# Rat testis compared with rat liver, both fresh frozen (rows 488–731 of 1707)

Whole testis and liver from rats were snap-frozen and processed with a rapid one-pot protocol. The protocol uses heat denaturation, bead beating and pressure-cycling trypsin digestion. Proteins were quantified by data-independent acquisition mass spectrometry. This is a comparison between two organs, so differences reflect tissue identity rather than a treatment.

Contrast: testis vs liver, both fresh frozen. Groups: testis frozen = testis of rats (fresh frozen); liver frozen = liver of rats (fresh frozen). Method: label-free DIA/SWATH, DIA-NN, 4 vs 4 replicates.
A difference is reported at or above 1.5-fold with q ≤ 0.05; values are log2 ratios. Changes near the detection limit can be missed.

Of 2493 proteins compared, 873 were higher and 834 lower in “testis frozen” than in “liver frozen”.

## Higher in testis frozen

| Gene | Description | Log2 ratio |
| --- | --- | --- |
| Banf1 | Barrier-to-autointegration factor | +2.4 |
| Nap1l4 | Nucleosome assembly protein 1-like 4 | +2.4 |
| Ilf2 | Interleukin enhancer-binding factor 2 | +2.4 |
| Nup62 | Nuclear pore glycoprotein p62 | +2.4 |
| Ublcp1 | Ubiquitin-like domain-containing CTD phosphatase 1 | +2.4 |
| Rnpep | Aminopeptidase B | +2.4 |
| Scamp1 | Secretory carrier-associated membrane protein 1 | +2.4 |
| Ddx4 | Probable ATP-dependent RNA helicase DDX4 | +2.4 |
| Nudt9 | ADP-ribose pyrophosphatase, mitochondrial | +2.4 |
| Mff | Mitochondrial fission factor | +2.4 |
| Prmt1 | Protein arginine N-methyltransferase 1 | +2.4 |
| Ciapin1 | Anamorsin | +2.3 |
| Ddx39a/Ddx39b | ATP-dependent RNA helicase DDX39A | +2.3 |
| Fen1 | Flap endonuclease 1 | +2.3 |
| Tbca | Tubulin-specific chaperone A | +2.3 |
| Lzic | Protein LZIC | +2.3 |
| Tubb2b | Tubulin beta-2B chain | +2.3 |
| Cul5 | Cullin-5 | +2.3 |
| Ppp1ca/Ppp1cb/Ppp1cc | Serine/threonine-protein phosphatase PP1-alpha catalytic subunit | +2.3 |
| Gstp1 | Glutathione S-transferase P | +2.3 |
| Impa1 | Inositol monophosphatase 1 | +2.3 |
| Chtop | Chromatin target of PRMT1 protein | +2.3 |
| Enoph1 | Enolase-phosphatase E1 | +2.3 |
| Actr1a | Alpha-centractin | +2.2 |
| Acsl3 | Fatty acid CoA ligase Acsl3 | +2.2 |
| Tubb3 | Tubulin beta-3 chain | +2.2 |
| Csrp1 | Cysteine and glycine-rich protein 1 | +2.2 |
| Vdac3 | Non-selective voltage-gated ion channel VDAC3 | +2.2 |
| Fip1l1 | Pre-mRNA 3'-end-processing factor FIP1 | +2.2 |
| Anxa5 | Annexin A5 | +2.2 |
| Dnph1 | 5-hydroxymethyl-dUMP N-hydrolase | +2.2 |
| Ssrp1 | FACT complex subunit SSRP1 | +2.2 |
| Sirt2 | NAD-dependent protein deacetylase sirtuin-2 | +2.2 |
| Tdrd7 | Tudor domain-containing protein 7 | +2.2 |
| Tubb4b | Tubulin beta-4B chain | +2.2 |
| Pdcd4 | Programmed cell death protein 4 | +2.2 |
| Clns1a | Methylosome subunit pICln | +2.2 |
| Matr3 | Matrin-3 | +2.2 |
| Tubg1 | Tubulin gamma-1 chain | +2.2 |
| Hsbp1 | Heat shock factor-binding protein 1 | +2.2 |
| Edc4 | Enhancer of mRNA-decapping protein 4 | +2.2 |
| Uchl3 | Ubiquitin carboxyl-terminal hydrolase isozyme L3 | +2.2 |
| Pafah1b3 | Platelet-activating factor acetylhydrolase IB subunit alpha1 | +2.2 |
| Mrps31 | Small ribosomal subunit protein mS31 | +2.1 |
| Nedd8 | Ubiquitin-like protein NEDD8 | +2.1 |
| Nudt4 | Diphosphoinositol polyphosphate phosphohydrolase 2 | +2.1 |
| Dctn2 | Dynactin subunit 2 | +2.1 |
| Xpo1 | Exportin-1 | +2.1 |
| Kcna1 | Potassium voltage-gated channel subfamily A member 1 | +2.1 |
| Abcf3 | ATP-binding cassette sub-family F member 3 | +2.1 |
| Mesd | LRP chaperone MESD | +2.1 |
| Add3 | Gamma-adducin | +2.1 |
| Exoc2 | Exocyst complex component 2 | +2.1 |
| Septin12 | Septin-12 | +2.1 |
| Dync1li2 | Cytoplasmic dynein 1 light intermediate chain 2 | +2.1 |
| Vamp3/Vamp2 | Vesicle-associated membrane protein 3 | +2.0 |
| Bag1 | BAG family molecular chaperone regulator 1 | +2.0 |
| Top2a | DNA topoisomerase 2-alpha | +2.0 |
| Bloc1s1 | Biogenesis of lysosome-related organelles complex 1 subunit 1 | +2.0 |
| Tuba4a/Tuba3a/Tuba8/… | Tubulin alpha-4A chain | +2.0 |
| Fubp1 | Far upstream element-binding protein 1 | +2.0 |
| Crip1 | Cysteine-rich protein 1 | +2.0 |
| Wnk1 | Serine/threonine-protein kinase WNK1 | +2.0 |
| Glod4 | Glyoxalase domain-containing protein 4 | +2.0 |
| Pelo | Protein pelota homolog | +2.0 |
| Prxl2a | Peroxiredoxin-like 2A | +2.0 |
| Tubb5/Tubb2a/Tubb2b/… | Tubulin beta-5 chain | +2.0 |
| Cct2 | T-complex protein 1 subunit beta | +2.0 |
| Cand1 | Cullin-associated NEDD8-dissociated protein 1 | +2.0 |
| Gnb1 | Guanine nucleotide-binding protein G(I)/G(S)/G(T) subunit beta-1 | +2.0 |
| Sae1 | SUMO-activating enzyme subunit 1 | +2.0 |
| Rbms1 | RNA-binding motif, single-stranded-interacting protein 1 | +2.0 |
| Sarnp | SAP domain-containing ribonucleoprotein | +2.0 |

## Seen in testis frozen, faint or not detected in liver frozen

| Gene | Protein | Replicates detected |
| --- | --- | --- |
| Prkar2b | cAMP-dependent protein kinase type II-beta regulatory subunit | 4/4 |
| Tsx | Testis-specific protein TSX | 4/4 |
| Tcea2 | Transcription elongation factor A protein 2 | 4/4 |
| Fhl5 | Four and a half LIM domains protein 5 | 4/4 |
| Mcrip1 | Mapk-regulated corepressor-interacting protein 1 | 4/4 |
| Phyhipl | Phytanoyl-CoA hydroxylase-interacting protein-like | 4/4 |
| Tesmin | Tesmin | 4/4 |
| Cep41 | Centrosomal protein of 41 kDa | 4/4 |
| Cavin3 | Caveolae-associated protein 3 | 4/4 |
| Fam221a | Protein FAM221A | 4/4 |
| Map6 | Microtubule-associated protein 6 | 4/4 |
| Stk11 | Serine/threonine-protein kinase STK11 | 4/4 |
| Cst3 | Cystatin-C | 4/4 |
| Q3KR64 | Uncharacterized protein CXorf49 homolog | 4/4 |
| FABP12 | Fatty acid-binding protein 12 | 4/4 |
| Nme7 | Nucleoside diphosphate kinase homolog 7 | 4/4 |
| Mageb16 | Melanoma-associated antigen B16 | 4/4 |
| Agpat4 | 1-acyl-sn-glycerol-3-phosphate acyltransferase delta | 4/4 |
| Ift70a2 | Intraflagellar transport protein 70A2 | 4/4 |
| Spata24 | Spermatogenesis-associated protein 24 | 4/4 |
| Map2 | Microtubule-associated protein 2 | 4/4 |
| Tdrp | Testis development-related protein | 4/4 |
| Nfatc2ip | NFATC2-interacting protein | 4/4 |
| Col3a1 | Collagen alpha-1(III) chain | 4/4 |
| Marchf10 | Probable E3 ubiquitin-protein ligase MARCHF10 | 4/4 |
| Pacs1 | Phosphofurin acidic cluster sorting protein 1 | 4/4 |
| Capza3 | F-actin-capping protein subunit alpha-3 | 4/4 |
| Cfap300 | Cilia- and flagella-associated protein 300 | 4/4 |
| Atxn3 | Ataxin-3 | 4/4 |
| Capn11 | Calpain 11 | 4/4 |
| Tekt1 | Tektin-1 | 4/4 |
| Gls | Glutaminase kidney isoform, mitochondrial | 4/4 |
| Fam24a | Protein FAM24A | 4/4 |
| Tmod1 | Tropomodulin-1 | 4/4 |
| Ift56 | Intraflagellar transport protein 56 | 4/4 |
| Ndrg1 | Protein NDRG1 | 4/4 |
| Dnah12 | Dynein axonemal heavy chain 12 | 4/4 |
| Slc25a30 | Kidney mitochondrial carrier protein 1 | 4/4 |
| Ppp3r2 | Calcineurin subunit B type 2 | 4/4 |
| Spag1 | Sperm-associated antigen 1 | 4/4 |
| Ift46 | Intraflagellar transport protein 46 homolog | 4/4 |
| Sort1 | Sortilin | 4/4 |
| Hsd3b | 3 beta-hydroxysteroid dehydrogenase/Delta 5-->4-isomerase type 2 | 4/4 |
| Strada | STE20-related kinase adapter protein alpha | 4/4 |
| Jmjd8 | JmjC domain-containing protein 8 | 4/4 |
| Katnal1 | Katanin p60 ATPase-containing subunit A-like 1 | 4/4 |
| Dync2li1 | Cytoplasmic dynein 2 light intermediate chain 1 | 4/4 |
| Mcpt1 | Mast cell protease 1 | 4/4 |
| Dnai2 | Dynein axonemal intermediate chain 2 | 4/4 |
| Bscl2 | Seipin | 4/4 |
| Ubxn11 | UBX domain-containing protein 11 | 4/4 |
| Kif2c | Kinesin-like protein KIF2C | 4/4 |
| Alpl | Alkaline phosphatase, tissue-nonspecific isozyme | 4/4 |
| Cyb5r2 | NADH-cytochrome b5 reductase 2 | 4/4 |
| Taf9 | Transcription initiation factor TFIID subunit 9 | 4/4 |
| Pdp1 | [Pyruvate dehydrogenase [acetyl-transferring]]-phosphatase 1, mitochondrial | 4/4 |
| Phospho2 | Pyridoxal phosphate phosphatase PHOSPHO2 | 4/4 |
| Ptgis | Prostacyclin synthase | 4/4 |
| Rassf2 | Ras association domain-containing protein 2 | 4/4 |
| Vezt | Vezatin | 4/4 |
| Dctpp1 | dCTP pyrophosphatase 1 | 4/4 |
| Fbxo30 | F-box only protein 30 | 4/4 |
| Ppil3 | Peptidyl-prolyl cis-trans isomerase-like 3 | 4/4 |
| Src | Proto-oncogene tyrosine-protein kinase Src | 4/4 |
| Hsdl1 | Inactive hydroxysteroid dehydrogenase-like protein 1 | 4/4 |
| Traf3ip1 | TRAF3-interacting protein 1 | 4/4 |
| Mdc1 | Mediator of DNA damage checkpoint protein 1 | 4/4 |
| Spmip8 | Sperm microtubule inner protein 8 | 4/4 |
| Eml1 | Echinoderm microtubule-associated protein-like 1 | 4/4 |
| Crem | cAMP-responsive element modulator | 4/4 |
| Adam5 | Disintegrin and metalloproteinase domain-containing protein 5 | 4/4 |
| Cst12 | Cystatin-12 | 4/4 |

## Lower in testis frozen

| Gene | Description | Log2 ratio |
| --- | --- | --- |
| Dnai1 | Dynein axonemal intermediate chain 1 | -2.8 |
| Acadsb | Short/branched chain specific acyl-CoA dehydrogenase, mitochondrial | -2.8 |
| Snd1 | Staphylococcal nuclease domain-containing protein 1 | -2.8 |
| Ldha | L-lactate dehydrogenase A chain | -2.8 |
| Oat | Ornithine aminotransferase, mitochondrial | -2.8 |
| Tst | Thiosulfate sulfurtransferase | -2.8 |
| Asgr1 | Asialoglycoprotein receptor 1 | -2.8 |
| Ahcy | Adenosylhomocysteinase | -2.8 |
| Sord | Sorbitol dehydrogenase | -2.8 |
| Kyat3 | Kynurenine--oxoglutarate transaminase 3 | -2.7 |
| Fasn | Fatty acid synthase | -2.7 |
| Cyb5r3 | NADH-cytochrome b5 reductase 3 | -2.7 |
| Sfxn1 | Sideroflexin-1 | -2.7 |
| Hsd17b10 | 3-hydroxyacyl-CoA dehydrogenase type-2 | -2.7 |
| Adi1 | Acireductone dioxygenase | -2.7 |
| Decr1 | 2,4-dienoyl-CoA reductase [(3E)-enoyl-CoA-producing], mitochondrial | -2.7 |
| Ptms | Parathymosin | -2.7 |
| Hal | Histidine ammonia-lyase | -2.7 |
| Nqo1 | NAD(P)H dehydrogenase [quinone] 1 | -2.7 |
| Xylb | Xylulose kinase | -2.7 |
| Tmed5 | Transmembrane emp24 domain-containing protein 5 | -2.7 |
| Fcgrt | IgG receptor FcRn large subunit p51 | -2.6 |
| Dhrs4 | Dehydrogenase/reductase SDR family member 4 | -2.6 |
| Pnpo | Pyridoxine-5'-phosphate oxidase | -2.6 |
| Ppif | Peptidyl-prolyl cis-trans isomerase F, mitochondrial | -2.6 |
| Faah | Fatty-acid amide hydrolase 1 | -2.6 |
| Pgrmc1 | Membrane-associated progesterone receptor component 1 | -2.6 |
| Pgd | 6-phosphogluconate dehydrogenase, decarboxylating | -2.6 |
| Acsl6 | Long-chain-fatty-acid--CoA ligase 6 | -2.6 |
| Pklr | Pyruvate kinase PKLR | -2.6 |
| Hmgcl | Hydroxymethylglutaryl-CoA lyase, mitochondrial | -2.6 |
| Fscn1 | Fascin | -2.6 |
| Pcyt2 | Ethanolamine-phosphate cytidylyltransferase | -2.5 |
| Lman1 | Protein ERGIC-53 | -2.5 |
| Acy3 | N-acyl-aromatic-L-amino acid amidohydrolase (carboxylate-forming) | -2.5 |
| Auh | Methylglutaconyl-CoA hydratase, mitochondrial | -2.5 |
| Dhtkd1 | 2-oxoadipate dehydrogenase complex component E1 | -2.5 |
| Alad | Delta-aminolevulinic acid dehydratase | -2.5 |
| Rpl39 | Large ribosomal subunit protein eL39 | -2.5 |
| Pf4 | Platelet factor 4 | -2.5 |
| Lap3 | Cytosol aminopeptidase | -2.5 |
| Maoa | Amine oxidase [flavin-containing] A | -2.5 |
| Acads | Short-chain specific acyl-CoA dehydrogenase, mitochondrial | -2.5 |
| Selenbp1 | Methanethiol oxidase | -2.4 |
| Dhfr | Dihydrofolate reductase | -2.4 |
| Lss | Lanosterol synthase | -2.4 |
| Galm | Galactose mutarotase | -2.4 |
| Fbp1 | Fructose-1,6-bisphosphatase 1 | -2.4 |
| Acly | ATP-citrate synthase | -2.4 |
| Prkag1 | 5'-AMP-activated protein kinase subunit gamma-1 | -2.4 |
| Gsr | Glutathione reductase | -2.4 |
| Phyh | Phytanoyl-CoA dioxygenase, peroxisomal | -2.4 |
| Bst2 | Bone marrow stromal antigen 2 | -2.3 |
| Tmem214 | Transmembrane protein 214 | -2.3 |
| Tap1 | Antigen peptide transporter 1 | -2.3 |
| Ei24 | Etoposide-induced protein 2.4 homolog | -2.3 |
| Gpd1 | Glycerol-3-phosphate dehydrogenase [NAD(+)], cytoplasmic | -2.3 |
| Glyctk | Glycerate kinase | -2.3 |
| Mtdh | Protein LYRIC | -2.3 |
| Spmap2 | Sperm microtubule associated protein 2 | -2.3 |
| Ssr1 | Translocon-associated protein subunit alpha | -2.3 |
| Cmpk1 | UMP-CMP kinase | -2.3 |
| Lhpp | Phospholysine phosphohistidine inorganic pyrophosphate phosphatase | -2.3 |
| Hp | Haptoglobin | -2.3 |
| Cyp2a1 | Cytochrome P450 2A1 | -2.3 |
| Map1 | T-kininogen 1 | -2.3 |
| Ugt1a1 | UDP-glucuronosyltransferase 1A1 | -2.2 |
| Mdh1 | Malate dehydrogenase, cytoplasmic | -2.2 |
| Ak2 | Adenylate kinase 2, mitochondrial | -2.2 |
| Por | NADPH--cytochrome P450 reductase | -2.2 |
| Pls3 | Plastin-3 | -2.2 |
| Pitpnb | Phosphatidylinositol transfer protein beta isoform | -2.2 |

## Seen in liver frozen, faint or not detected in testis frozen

| Gene | Name | Replicates detected |
| --- | --- | --- |
| Slc22a7 | Solute carrier family 22 member 7 | 4/4 |
| Slc26a1 | Sulfate anion transporter 1 | 4/4 |
| Emc10 | ER membrane protein complex subunit 10 | 4/4 |
| Slc22a1 | Solute carrier family 22 member 1 | 4/4 |
| Nlrx1 | NLR family member X1 | 4/4 |
| Esrp2 | Epithelial splicing regulatory protein 2 | 4/4 |
| Acsm3 | Acyl-coenzyme A synthetase ACSM3, mitochondrial | 4/4 |
| Sgk2 | Serine/threonine-protein kinase Sgk2 | 4/4 |
| Prkab1 | 5'-AMP-activated protein kinase subunit beta-1 | 4/4 |
| G6pc1 | Glucose-6-phosphatase catalytic subunit 1 | 4/4 |
| S100a8 | Protein S100-A8 | 4/4 |
| Cd302 | CD302 antigen | 4/4 |
| Soat2 | Sterol O-acyltransferase 2 | 4/4 |
| Tmem135 | Transmembrane protein 135 | 4/4 |
| Gch1 | GTP cyclohydrolase 1 | 4/4 |
| Cyp2j3 | Cytochrome P450 2J3 | 4/4 |
| Phf11 | PHD finger protein 11 | 4/4 |
| Vamp5 | Vesicle-associated membrane protein 5 | 4/4 |
| Sigirr | Single Ig IL-1-related receptor | 4/4 |
| Lrrfip1 | Leucine-rich repeat flightless-interacting protein 1 | 4/4 |
| Brcc3 | Lys-63-specific deubiquitinase BRCC36 | 4/4 |
| Myo1e | Unconventional myosin-Ie | 4/4 |
| Synpo | Synaptopodin | 4/4 |
| Gucy1a1 | Guanylate cyclase soluble subunit alpha-1 | 4/4 |
| Mtus1 | Microtubule-associated tumor suppressor 1 homolog | 4/4 |
| Adap2 | Arf-GAP with dual PH domain-containing protein 2 | 4/4 |
| Ggt5 | Glutathione hydrolase 5 proenzyme | 4/4 |